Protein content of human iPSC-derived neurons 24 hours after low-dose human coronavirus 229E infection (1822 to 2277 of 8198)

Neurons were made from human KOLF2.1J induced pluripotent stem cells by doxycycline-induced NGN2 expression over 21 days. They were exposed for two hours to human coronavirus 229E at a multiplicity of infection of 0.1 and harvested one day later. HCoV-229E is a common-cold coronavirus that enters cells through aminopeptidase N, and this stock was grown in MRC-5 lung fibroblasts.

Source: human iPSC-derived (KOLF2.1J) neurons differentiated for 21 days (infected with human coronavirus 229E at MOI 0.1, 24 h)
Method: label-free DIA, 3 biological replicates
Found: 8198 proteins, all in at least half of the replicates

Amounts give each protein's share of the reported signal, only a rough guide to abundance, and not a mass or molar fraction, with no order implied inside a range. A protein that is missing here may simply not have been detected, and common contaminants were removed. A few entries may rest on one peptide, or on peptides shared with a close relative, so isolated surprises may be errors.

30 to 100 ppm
Alpha-aminoadipic semialdehyde synthase, mitochondrial (AASS); ATP-binding cassette sub-family E member 1 (ABCE1); Abl interactor 1 (ABI1); Actin-binding LIM protein 1 (ABLIM1); Complex I assembly factor ACAD9, mitochondrial (ACAD9); Very long-chain specific acyl-CoA dehydrogenase, mitochondrial (ACADVL); Golgi resident protein GCP60 (ACBD3); Long-chain-fatty-acid--CoA ligase 1 (ACSL1); Acetyl-coenzyme A synthetase, cytoplasmic (ACSS2); Adenosine kinase (ADK); ADP-ribosylhydrolase ARH3 (ADPRS); Adenylosuccinate lyase (ADSL); Arf-GAP with GTPase, ANK repeat and PH domain-containing protein 1 (AGAP1); Arf-GAP domain and FG repeat-containing protein 1 (AGFG1); Glycogen debranching enzyme (AGL); 1-acyl-sn-glycerol-3-phosphate acyltransferase delta (AGPAT4); Cytosolic carboxypeptidase 1 (AGTPBP1); Adenylate kinase 2, mitochondrial (AK2); RAC-alpha serine/threonine-protein kinase (AKT1); Ankyrin repeat and MYND domain-containing protein 2 (ANKMY2); Acidic leucine-rich nuclear phosphoprotein 32 family member E (ANP32E); MICOS complex subunit MIC27 (APOOL); ADP-ribosylation factor GTPase-activating protein 2 (ARFGAP2); Rho GTPase-activating protein 21 (ARHGAP21); AT-rich interactive domain-containing protein 3B (ARID3B); ADP-ribosylation factor-like protein 2 (ARL2); Armadillo repeat-containing protein 1 (ARMC1).
Armadillo repeat-containing protein 10 (ARMC10); Armadillo repeat-containing protein 6 (ARMC6); Armadillo repeat-containing X-linked protein 1 (ARMCX1); Arrestin-C (ARR3); Arylsulfatase A (ARSA); Ubiquitin-like-conjugating enzyme ATG3 (ATG3); Atlastin-2 (ATL2); Endoplasmic reticulum transmembrane helix translocase (ATP13A1); Plasma membrane calcium-transporting ATPase 4 (ATP2B4); Phospholipid-transporting ATPase IB (ATP8A2); Methylglutaconyl-CoA hydratase, mitochondrial (AUH); Branched-chain-amino-acid aminotransferase, mitochondrial (BCAT2); B-cell CLL/lymphoma 7 protein family member B (BCL7B/BCL7C/BCL7A); Mitochondrial chaperone BCS1 (BCS1L); BMP-2-inducible protein kinase (BMP2K/AAK1); C2 domain-containing protein 5 (C2CD5); Voltage-dependent calcium channel subunit alpha-2/delta-2 (CACNA2D2); Voltage-dependent L-type calcium channel subunit beta-3 (CACNB3); Calumenin (CALU); Calcium/calmodulin-dependent protein kinase type 1D (CAMK1D); Calcium/calmodulin-dependent protein kinase type II subunit alpha (CAMK2A); Calcium/calmodulin-dependent protein kinase type II subunit delta (CAMK2D); Calcium/calmodulin-dependent protein kinase kinase 2 (CAMKK2); Calpain-5 (CAPN5); Calpain small subunit 2 (CAPNS2/CAPNS1); Probable cysteine--tRNA ligase, mitochondrial (CARS2); E3 ubiquitin-protein ligase CBL (CBL).
E3 ubiquitin-protein ligase CBL-B (CBLB); Cystathionine beta-synthase (CBS); Chromobox protein homolog 3 (CBX3); Coiled-coil domain-containing protein 50 (CCDC50); Coiled-coil domain-containing protein 6 (CCDC6); CD63 antigen (CD63); Cell division cycle 5-like protein (CDC5L); Cadherin-4 (CDH4); CUGBP Elav-like family member 3 (CELF3/CELF4); Centrosomal protein of 41 kDa (CEP41); Choline/ethanolaminephosphotransferase 1 (CEPT1); Choline O-acetyltransferase (CHAT); MICOS complex subunit MIC19 (CHCHD3); Chromodomain-helicase-DNA-binding protein 2 (CHD2); Chitinase domain-containing protein 1 (CHID1); Charged multivesicular body protein 1a (CHMP1A); Charged multivesicular body protein 5 (CHMP5); Charged multivesicular body protein 6 (CHMP6); N-chimaerin (CHN1); Anamorsin (CIAPIN1); H(+)/Cl(-) exchange transporter 3 (CLCN3); H(+)/Cl(-) exchange transporter 6 (CLCN6); Clathrin light chain A (CLTA); Clustered mitochondria protein homolog (CLUH); Calponin-2 (CNN2); CCR4-NOT transcription complex subunit 1 (CNOT1); Protein canopy homolog 2 (CNPY2).
Protein canopy homolog 3 (CNPY3); Coatomer subunit gamma-1 (COPG1); COP9 signalosome complex subunit 8 (COPS8); Cytochrome c oxidase subunit 6B1 (COX6B1); Carboxypeptidase D (CPD); Cytoplasmic polyadenylation element-binding protein 4 (CPEB4); Oxygen-dependent coproporphyrinogen-III oxidase, mitochondrial (CPOX); Carnitine O-palmitoyltransferase 2, mitochondrial (CPT2); Quinone oxidoreductase (CRYZ); Casein kinase I isoform epsilon (CSNK1E); Casein kinase I isoform gamma-2 (CSNK1G2/CSNK1G1/CSNK1G3); Cullin-1 (CUL1); Cytoglobin (CYGB); CXXC motif containing zinc binding protein (CZIB); Small ribosomal subunit protein mS29 (DAP3); Aspartate--tRNA ligase, mitochondrial (DARS2); Dephospho-CoA kinase domain-containing protein (DCAKD); Serine/threonine-protein kinase DCLK2 (DCLK2); Protein DDI1 homolog 2 (DDI2); ATP-dependent RNA helicase DDX18 (DDX18); ATP-dependent RNA helicase DDX42 (DDX42); Deoxyguanosine kinase, mitochondrial (DGUOK); ATP-dependent DNA/RNA helicase DHX36 (DHX36); Protein diaphanous homolog 1 (DIAPH1); Endoribonuclease Dicer (DICER1); DIS3-like exonuclease 2 (DIS3L2); Dematin (DMTN).
DnaJ homolog subfamily C member 8 (DNAJC8); Dedicator of cytokinesis protein 7 (DOCK7); Probable E3 ubiquitin-protein ligase DTX3 (DTX3); Thymidylate kinase (DTYMK); Deoxyuridine 5'-triphosphate nucleotidohydrolase, mitochondrial (DUT); Enhancer of mRNA-decapping protein 3 (EDC3); Endothelial differentiation-related factor 1 (EDF1); Ephrin-B3 (EFNB3); EH domain-containing protein 4 (EHD4/EHD3); Etoposide-induced protein 2.4 homolog (EI24); Translation initiation factor eIF2B subunit delta (EIF2B4); Eukaryotic translation initiation factor 4 gamma 3 (EIF4G3); Eukaryotic translation initiation factor 5B (EIF5B); Engulfment and cell motility protein 2 (ELMO2); Very long chain fatty acid elongase 5 (ELOVL5); ER membrane protein complex subunit 3 (EMC3); Endoplasmic reticulum membrane protein complex subunit 7 (EMC7); Echinoderm microtubule-associated protein-like 1 (EML1); Ephrin type-B receptor 3 (EPHB3); Persulfide dioxygenase ETHE1, mitochondrial (ETHE1); Exocyst complex component 5 (EXOC5); Exocyst complex component 7 (EXOC7); Nuclease EXOG, mitochondrial (EXOG); FAS-associated factor 1 (FAF1); Soluble lamin-associated protein of 75 kDa (FAM169A); Protein FAM3C (FAM3C); F-box only protein 41 (FBXO41).
Four and a half LIM domains protein 1 (FHL1); Acidic fibroblast growth factor intracellular-binding protein (FIBP); Peptidyl-prolyl cis-trans isomerase FKBP8 (FKBP8); FAD synthase (FLAD1); Filamin-A (FLNA); Protein farnesyltransferase/geranylgeranyltransferase type-1 subunit alpha (FNTA); Tyrosine-protein kinase FRK (FRK); FSD1-like protein (FSD1L); Alpha-ketoglutarate-dependent dioxygenase FTO (FTO); RNA-binding protein FXR2 (FXR2); UAP56-interacting factor (FYTTD1); Gamma-aminobutyric acid receptor-associated protein-like 1 (GABARAPL1); Large ribosomal subunit protein mL64 (GADD45GIP1); H/ACA ribonucleoprotein complex subunit 1 (GAR1); Glutaryl-CoA dehydrogenase, mitochondrial (GCDH); Elongation factor G, mitochondrial (GFM1); ADP-ribosylation factor-binding protein GGA1 (GGA1); Geranylgeranyl pyrophosphate synthase (GGPS1); ARF GTPase-activating protein GIT1 (GIT1); GDP-mannose 4,6 dehydratase (GMDS); Mannose-1-phosphate guanylyltransferase catalytic subunit beta (GMPPB); GMP reductase 2 (GMPR2); Vesicle transport protein GOT1B (GOLT1B); Glypican-1 (GPC1); Neuronal membrane glycoprotein M6-a (GPM6A); Glutamate receptor-interacting protein 1 (GRIP1); G protein-coupled receptor kinase 5 (GRK5).
Gelsolin (GSN); Maleylacetoacetate isomerase (GSTZ1); General transcription factor IIF subunit 2 (GTF2F2); Histidine--tRNA ligase, mitochondrial (HARS2); Host cell factor 1 (HCFC1); Haloacid dehalogenase-like hydrolase domain-containing 5 (HDHD5); E3 ubiquitin-protein ligase HECW1 (HECW1); Endogenous retrovirus group K member 113 Pol protein (HERVK_113/ERVK-19/ERVK-11/…); Heme oxygenase 2 (HMOX2); Isocitrate dehydrogenase [NAD] subunit beta, mitochondrial (IDH3B); Cation-independent mannose-6-phosphate receptor (IGF2R); IgLON family member 5 (IGLON5); Protein Red (IK); Inositol polyphosphate 1-phosphatase (INPP1); Importin-4 (IPO4); IQ motif and SEC7 domain-containing protein 1 (IQSEC1); Isochorismatase domain-containing protein 2 (ISOC2); Integral membrane protein 2B (ITM2B); Intersectin-1 (ITSN1); Junction plakoglobin (JUP); Lysine-specific histone demethylase 1A (KDM1A); Uncharacterized protein KIAA0930 (KIAA0930); Kinesin-like protein KIF13A (KIF13A/KIF13B); Kinesin-like protein KIF3B (KIF3B); Kinesin heavy chain isoform 5A (KIF5A); Kinesin-associated protein 3 (KIFAP3/UFL1); Ragulator complex protein LAMTOR2 (LAMTOR2).
Ragulator complex protein LAMTOR3 (LAMTOR3); Leucine--tRNA ligase, mitochondrial (LARS2); Delta(14)-sterol reductase LBR (LBR); Galectin-related protein (LGALSL); Lethal(2) giant larvae protein homolog 1 (LLGL1); E3 ubiquitin-protein ligase LRSAM1 (LRSAM1); Protein LSM12 (LSM12); Protein LSM14 homolog A (LSM14A); Protein LSM14 homolog B (LSM14B); U6 snRNA-associated Sm-like protein LSm2 (LSM2); U6 snRNA-associated Sm-like protein LSm3 (LSM3); MAP kinase-activating death domain protein (MADD); Mesencephalic astrocyte-derived neurotrophic factor (MANF); Amine oxidase [flavin-containing] A (MAOA); MAP7 domain-containing protein 1 (MAP7D1); Mitogen-activated protein kinase 10 (MAPK10); Mitogen-activated protein kinase 12 (MAPK12); C-Jun-amino-terminal kinase-interacting protein 3 (MAPK8IP3); E3 ubiquitin-protein ligase MARCHF5 (MARCHF5); Microtubule-associated serine/threonine-protein kinase 1 (MAST1); Nucleotidyltransferase MB21D2 (MB21D2); Acyl-coenzyme A thioesterase MBLAC2 (MBLAC2); Methyl-CpG-binding protein 2 (MECP2); Methionine aminopeptidase 1 (METAP1); Lactadherin (MFGE8); MOB kinase activator 1B (MOB1B/MOB1A); MOB-like protein phocein (MOB4).
Large ribosomal subunit protein uL1m (MRPL1); Large ribosomal subunit protein uL11m (MRPL11); Large ribosomal subunit protein uL16m (MRPL16); Large ribosomal subunit protein bL19m (MRPL19); Large ribosomal subunit protein uL22m (MRPL22); Large ribosomal subunit protein uL24m (MRPL24); Large ribosomal subunit protein uL3m (MRPL3); Large ribosomal subunit protein mL37 (MRPL37); Large ribosomal subunit protein mL39 (MRPL39); Large ribosomal subunit protein mL40 (MRPL40); Large ribosomal subunit protein mL41 (MRPL41); Large ribosomal subunit protein uL29m (MRPL47); Large ribosomal subunit protein mL55 (MRPL55); Small ribosomal subunit protein uS10m (MRPS10); Small ribosomal subunit protein uS17m (MRPS17); Small ribosomal subunit protein mS22 (MRPS22); Small ribosomal subunit protein bS1m (MRPS28); Small ribosomal subunit protein mS34 (MRPS34); Small ribosomal subunit protein uS5m (MRPS5); Small ribosomal subunit protein uS9m (MRPS9); DNA mismatch repair protein Msh2 (MSH2); RNA-binding protein Musashi homolog 1 (MSI1); NADH-ubiquinone oxidoreductase chain 2 (MT-ND2); Mitochondrial fission regulator 1-like (MTFR1L); Phosphatidylinositol-3,5-bisphosphate 3-phosphatase MTMR2 (MTMR2); Myotubularin-related protein 9 (MTMR9); N-alpha-acetyltransferase 50 (NAA50).
Gamma-soluble NSF attachment protein (NAPG); Asparaginyl-tRNA synthetase (NARS2); Nuclear autoantigenic sperm protein (NASP); Probable N-acetyltransferase 14 (NAT14); Nuclear cap-binding protein subunit 2 (NCBP2); Cytoplasmic protein NCK2 (NCK2); Protein NDRG1 (NDRG1); NADH dehydrogenase [ubiquinone] 1 alpha subcomplex subunit 5 (NDUFA5); NADH dehydrogenase [ubiquinone] 1 alpha subcomplex subunit 7 (NDUFA7); NADH dehydrogenase [ubiquinone] 1 alpha subcomplex assembly factor 2 (NDUFAF2); NADH dehydrogenase [ubiquinone] 1 beta subcomplex subunit 4 (NDUFB4); NADH dehydrogenase [ubiquinone] 1 beta subcomplex subunit 5, mitochondrial (NDUFB5); NADH dehydrogenase [ubiquinone] 1 beta subcomplex subunit 7 (NDUFB7); NADH dehydrogenase [ubiquinone] iron-sulfur protein 8, mitochondrial (NDUFS8); NADH dehydrogenase [ubiquinone] flavoprotein 2, mitochondrial (NDUFV2); NHL repeat-containing protein 2 (NHLRC2); Omega-amidase NIT2 (NIT2); Nucleoside diphosphate kinase 3 (NME3); Nucleolar and coiled-body phosphoprotein 1 (NOLC1); NPC intracellular cholesterol transporter 2 (NPC2); Nardilysin (NRDC); Neurexin-1 (NRXN1); RNA cytosine C(5)-methyltransferase NSUN2 (NSUN2); Cancer-related nucleoside-triphosphatase (NTPCR); Cytosolic Fe-S cluster assembly factor NUBP1 (NUBP1); NudC domain-containing protein 1 (NUDCD1); Nuclear mitotic apparatus protein 1 (NUMA1).
Nuclear pore complex protein Nup93 (NUP93); Optic atrophy 3 protein (OPA3); Oxysterol-binding protein-related protein 9 (OSBPL9); Protocadherin-1 (PCDH1); Programmed cell death protein 5 (PDCD5); 2',5'-phosphodiesterase 12 (PDE12); cGMP-dependent 3',5'-cyclic phosphodiesterase (PDE2A); [Pyruvate dehydrogenase [acetyl-transferring]]-phosphatase 1, mitochondrial (PDP1); Proline-, glutamic acid- and leucine-rich protein 1 (PELP1); Peroxisomal membrane protein 11B (PEX11B); Glycerol-3-phosphate phosphatase (PGP); PHD finger-like domain-containing protein 5A (PHF5A); 14 kDa phosphohistidine phosphatase (PHPT1); Phosphatidylinositol-binding clathrin assembly protein (PICALM); GPI-anchor transamidase (PIGK); GPI-anchor transamidase component PIGS (PIGS); Phosphatidylinositol 4-phosphate 5-kinase type-1 gamma (PIP5K1C); Plexin-A2 (PLXNA2); Mitochondrial-processing peptidase subunit beta (PMPCB); Pinin (PNN); Polyribonucleotide nucleotidyltransferase 1, mitochondrial (PNPT1); DNA-directed RNA polymerase II subunit RPB3 (POLR2C); Protein phosphatase 1 regulatory subunit 21 (PPP1R21); Neurabin-2 (PPP1R9B); Serine/threonine-protein phosphatase 2A 55 kDa regulatory subunit B delta isoform (PPP2R2D); Serine/threonine-protein phosphatase 2B catalytic subunit gamma isoform (PPP3CC); Palmitoyl-protein thioesterase 1 (PPT1).
Polyglutamine-binding protein 1 (PQBP1); Guanine nucleotide-exchange factor SEC12 (PREB); 5'-AMP-activated protein kinase catalytic subunit alpha-1 (PRKAA1); 5'-AMP-activated protein kinase subunit gamma-2 (PRKAG2/PRKAG1); Protein kinase C delta type (PRKCD); Major prion protein (PRNP); U4/U6 small nuclear ribonucleoprotein Prp31 (PRPF31); Pre-mRNA-processing factor 40 homolog A (PRPF40A); Pre-mRNA-processing factor 6 (PRPF6); Exopolyphosphatase PRUNE1 (PRUNE1); Phosphoserine phosphatase (PSPH); Polypyrimidine tract-binding protein 1 (PTBP1); Phosphatidylserine synthase 1 (PTDSS1); Protein tyrosine phosphatase type IVA 1 (PTP4A1); Tyrosine-protein phosphatase non-receptor type 9 (PTPN9); Receptor-type tyrosine-protein phosphatase F (PTPRF); Pseudouridine-5'-phosphatase (PUDP); Partner of Y14 and mago (PYM1); Rab11 family-interacting protein 2 (RAB11FIP2); Ras-related protein Rab-22A (RAB22A/RAB31); Geranylgeranyl transferase type-2 subunit beta (RABGGTB); mRNA export factor RAE1 (RAE1); Ral GTPase-activating protein subunit beta (RALGAPB); Ran GTPase-activating protein 1 (RANGAP1); Ras-related protein Rap-1A (RAP1A); Ras-related protein Rap-2a (RAP2A); Ras GTPase-activating protein 1 (RASA1).
RNA-binding protein 12 (RBM12); RNA-binding protein 3 (RBM3); Protein RCC2 (RCC2); RAB11-binding protein RELCH (RELCH); GTP-binding protein REM 2 (REM2); RING-box protein 2 (RNF7); Aminopeptidase B (RNPEP); Roundabout homolog 2 (ROBO2); Replication protein A 14 kDa subunit (RPA3); Putative ribosomal protein eL39-like 5 (RPL39P5/RPL39); Large ribosomal subunit protein P1 (RPLP1); Ras-related GTP-binding protein A (RRAGA/RRAGB); Ribosomal L1 domain-containing protein 1 (RSL1D1); RUN and FYVE domain-containing protein 2 (RUFY2); RUS family member 1 (RUSF1); Deoxynucleoside triphosphate triphosphohydrolase SAMHD1 (SAMHD1); Myotubularin-related protein 5 (SBF1); Secretory carrier-associated membrane protein 3 (SCAMP3); Stearoyl-CoA desaturase (SCD); Sodium channel regulatory subunit beta-3 (SCN3B); Translocation protein SEC62 (SEC62); Selenoprotein H (SELENOH); Semaphorin-4C (SEMA4C); Seizure 6-like protein 2 (SEZ6L2); Splicing factor 3A subunit 2 (SF3A2); Splicing factor 3A subunit 3 (SF3A3); Splicing factor 3B subunit 6 (SF3B6).
SH3-containing GRB2-like protein 3-interacting protein 1 (SGIP1); Endophilin-B2 (SH3GLB2); Superkiller complex protein 8 (SKIC8); S-phase kinase-associated protein 1 (SKP1); Solute carrier family 12 member 2 (SLC12A2); Excitatory amino acid transporter 2 (SLC1A2); Solute carrier family 22 member 17 (SLC22A17); Long-chain fatty acid transport protein 4 (SLC27A4); Proton-coupled zinc antiporter SLC30A9, mitochondrial (SLC30A9); Electroneutral sodium bicarbonate exchanger 1 (SLC4A8); Sodium-dependent multivitamin transporter (SLC5A6); SRA stem-loop-interacting RNA-binding protein, mitochondrial (SLIRP); STE20-like serine/threonine-protein kinase (SLK); Mothers against decapentaplegic homolog 1 (SMAD1/SMAD9); Mothers against decapentaplegic homolog 3 (SMAD3/SMAD2); Stromal membrane-associated protein 2 (SMAP2); SWI/SNF-related matrix-associated actin-dependent regulator of chromatin subfamily B member 1 (SMARCB1); Structural maintenance of chromosomes protein 3 (SMC3); Histone-lysine N-methyltransferase SMYD3 (SMYD3); U5 small nuclear ribonucleoprotein 40 kDa protein (SNRNP40); Small nuclear ribonucleoprotein F (SNRPF); Sorting nexin-18 (SNX18); Sorting nexin-27 (SNX27); Spastin (SPAST); Spindlin-1 (SPIN1); SLIT-ROBO Rho GTPase-activating protein 3 (SRGAP3); Sorcin (SRI).
Signal recognition particle subunit SRP54 (SRP54); Signal recognition particle subunit SRP72 (SRP72); Serine racemase (SRR); Serine/arginine repetitive matrix protein 2 (SRRM2); Serine/arginine-rich splicing factor 5 (SRSF5); Double-stranded RNA-binding protein Staufen homolog 1 (STAU1); Double-stranded RNA-binding protein Staufen homolog 2 (STAU2); Serine/threonine-protein kinase 3 (STK3/STK4); STE20/SPS1-related proline-alanine-rich protein kinase (STK39); Striatin-3 (STRN3); Striatin-4 (STRN4); Syntaxin-7 (STX7); Sulfotransferase 4A1 (SULT4A1); Small ubiquitin-related modifier 1 (SUMO1/SUMO1P1); Synaptotagmin-5 (SYT5); Transforming acidic coiled-coil-containing protein 2 (TACC2); Protein TANC2 (TANC2); Tubulin-specific chaperone C (TBCC); Transcription elongation factor A protein 1 (TCEA1/TCEA2); Transcription elongation regulator 1 (TCERG1); Treacle protein (TCOF1); Teneurin-4 (TENM4); Testis-expressed protein 10 (TEX10); Thrombospondin type-1 domain-containing protein 7A (THSD7A); Thymocyte nuclear protein 1 (THYN1); Transmembrane 9 superfamily member 3 (TM9SF3); Transmembrane 9 superfamily member 4 (TM9SF4).
Transmembrane emp24 domain-containing protein 4 (TMED4); Transmembrane emp24 domain-containing protein 5 (TMED5); Protein TMED8 (TMED8); Transmembrane protein 163 (TMEM163); Transmembrane protein 205 (TMEM205); Mechanosensitive cation channel TMEM63B (TMEM63B); Tropomodulin-1 (TMOD1); Thymosin beta-4 (TMSB4X); Transportin-3 (TNPO3); Tumor protein D53 (TPD52L1); Trafficking protein particle complex subunit 1 (TRAPPC1); Trafficking protein particle complex subunit 3 (TRAPPC3); Trafficking protein particle complex subunit 4 (TRAPPC4); Tripartite motif-containing protein 46 (TRIM46); E3 ubiquitin-protein ligase TRIM71 (TRIM71); Triple QxxK/R motif-containing protein (TRIQK); CCA tRNA nucleotidyltransferase 1, mitochondrial (TRNT1); Tau-tubulin kinase 1 (TTBK1); Tetratricopeptide repeat protein 5 (TTC5); Tubulin gamma-1 chain (TUBG1); Thioredoxin domain-containing protein 9 (TXNDC9); Ubiquitin-associated and SH3 domain-containing protein A (UBASH3A); Ubiquitin-like domain-containing CTD phosphatase 1 (UBLCP1); UBX domain-containing protein 1 (UBXN1); Ubiquitin carboxyl-terminal hydrolase isozyme L5 (UCHL5); Ubiquitin-fold modifier-conjugating enzyme 1 (UFC1); Uridine 5'-monophosphate synthase (UMPS).
Protein unc-119 homolog B (UNC119B/UNC119); Protein unc-13 homolog A (UNC13A); Uroporphyrinogen decarboxylase (UROD); Ubiquitin carboxyl-terminal hydrolase 11 (USP11); Ubiquitin carboxyl-terminal hydrolase 15 (USP15); Ubiquitin carboxyl-terminal hydrolase 22 (USP22); Vang-like protein 2 (VANGL2); Spermatogenesis-defective protein 39 homolog (VIPAS39); Vacuolar protein sorting-associated protein 11 homolog (VPS11); Vacuolar protein sorting-associated protein 16 homolog (VPS16); Vacuolar protein sorting-associated protein 33A (VPS33A); Vacuolar protein-sorting-associated protein 36 (VPS36); Vacuolar protein sorting-associated protein 4B (VPS4B); Vacuolar protein sorting-associated protein 51 homolog (VPS51); Visinin-like protein 1 (VSNL1); von Willebrand factor A domain-containing protein 5A (VWA5A); WD repeat-containing protein 18 (WDR18); WD repeat-containing protein 48 (WDR48); WAS/WASL-interacting protein family member 2 (WIPF2); WD repeat domain phosphoinositide-interacting protein 2 (WIPI2); Serine/threonine-protein kinase WNK2 (WNK2); Exportin-5 (XPO5); Solute carrier family 53 member 1 (XPR1); YTH domain-containing family protein 1 (YTHDF1/YTHDF3).